== Chlorocebus sabaeus TRIM24 (Tripartite motif containing 24) [A0A0D9R8Q1] ==

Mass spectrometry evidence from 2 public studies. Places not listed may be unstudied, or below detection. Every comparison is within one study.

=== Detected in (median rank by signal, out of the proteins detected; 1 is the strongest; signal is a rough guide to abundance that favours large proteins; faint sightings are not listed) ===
COS-7 cells; rank 2200 of 7900 (1 study)
Vero E6 cells; rank 3300 of 6100 (1 study)
Vero E6 cells (Chlorocebus sabaeus with Severe acute respiratory syndrome coronavirus 2); rank 4000 of 6100 (1 study)

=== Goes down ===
SARS-CoV-2 infection (24 h) vs mock, in Vero E6 African green monkey kidney cells: 1.4x (n=3)